FGFBP2 (Fibroblast growth factor-binding protein 2) in Homo sapiens [Q9BYJ0]

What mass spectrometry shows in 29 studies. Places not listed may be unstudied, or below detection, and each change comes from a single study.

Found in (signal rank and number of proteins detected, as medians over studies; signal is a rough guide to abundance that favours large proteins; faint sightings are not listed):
- inner annulus fibrosus — no. 34 of 970 (1 study)
- NP/inner annulus fibrosus — no. 36 of 990 (1 study)
- outer annulus fibrosus — no. 50 of 1500 (1 study)
- cartilage — no. 46 of 620 (1 study)
- nucleus pulposus — no. 41 of 450 (2 studies, 38 to 44)
- articular cartilage — no. 52 of 630 (3 studies, 21 to 83)
- articular cartilage deep zone — no. 27 of 99 (1 study)
- articular cartilage middle zone — no. 46 of 110 (1 study)
- intervertebral disc — no. 200 of 750 (2 studies, 26 to 370)
- vitreous humor — no. 330 of 600 (2 studies, 230 to 420)
- aqueous humor — no. 380 of 780 (5 studies, 210 to 440)
- sweat — no. 490 of 920 (2 studies, 490 to 500)
- cartilage chondrocytes — no. 950 of 3100 (1 study)
- amniotic fluid — no. 860 of 1800 (1 study)
- urine — no. 1000 of 2100 (4 studies, 870 to 1200)
- articular chondrocytes — no. 2100 of 7200 (1 study)
- T cells — no. 3500 of 5400 (1 study)

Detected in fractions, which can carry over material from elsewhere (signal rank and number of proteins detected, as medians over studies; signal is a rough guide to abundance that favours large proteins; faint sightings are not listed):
- articular cartilage explants, culture medium — no. 41 of 460 (1 study)
- osteochondral explant culture medium, culture medium — no. 120 of 450 (1 study)

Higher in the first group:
- CKD stage 3 vs healthy controls [urine of adult people]: 3.6x (n=6)

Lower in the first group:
- COVID-19 patients vs healthy controls [high-abundance-protein-depleted serum from adult humans]: 1.6x (n=7)

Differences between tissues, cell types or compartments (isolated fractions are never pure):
- membrane/organelle fraction vs cytosol, resting cells [Homo sapiens CD4+ T cells]: 3.8x higher (n=3)